## Equus caballus YWHAQ 14-3-3 protein theta

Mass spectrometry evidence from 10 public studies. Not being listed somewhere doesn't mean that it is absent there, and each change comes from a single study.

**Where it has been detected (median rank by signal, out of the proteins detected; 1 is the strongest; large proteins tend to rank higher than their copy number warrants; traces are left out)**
synovial fluid | no. 88 of 670 (1 study)
myofibroblasts | no. 210 of 3200 (1 study)
superficial digital flexor tendon | no. 250 of 4600 (1 study)
common digital extensor tendon | no. 280 of 3800 (1 study)
deep digital flexor tendon | no. 380 of 3900 (1 study)
uterine fluid | no. 180 of 360 (1 study)
right ventricle | no. 700 of 4600 (1 study)
articular cartilage | no. 600 of 3000 (1 study)
yolk sac fluid | no. 290 of 660 (1 study)
dental pulp | no. 350 of 880 (1 study)
right atrium | no. 900 of 3900 (2 studies, 620 to 1200)
left atrium | no. 870 of 3100 (3 studies, 700 to 1100)
left ventricle | no. 970 of 3600 (2 studies, 790 to 1200)
endometrium | no. 1300 of 2000 (1 study)